## Arabidopsis thaliana POT13, Potassium transporter 13 [Q8LPL8]

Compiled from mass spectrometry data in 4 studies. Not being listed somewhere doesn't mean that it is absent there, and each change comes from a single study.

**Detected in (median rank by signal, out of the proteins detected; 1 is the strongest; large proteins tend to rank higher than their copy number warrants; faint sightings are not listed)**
  root	no. 3000 of 7800 (2 studies, 380 to 5500)

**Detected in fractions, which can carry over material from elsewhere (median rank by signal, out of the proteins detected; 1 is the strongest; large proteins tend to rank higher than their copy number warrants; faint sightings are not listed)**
  root, plasma membrane	no. 1100 of 4800 (1 study)

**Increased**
  nitrogen starvation vs control with nitrogen, in atg7 knockout [Arabidopsis thaliana plants]: 2.2x (n=4)
  nitrogen starvation vs control with nitrogen, in atg8 nine-gene mutant [Arabidopsis thaliana plants]: 2.2x (n=4)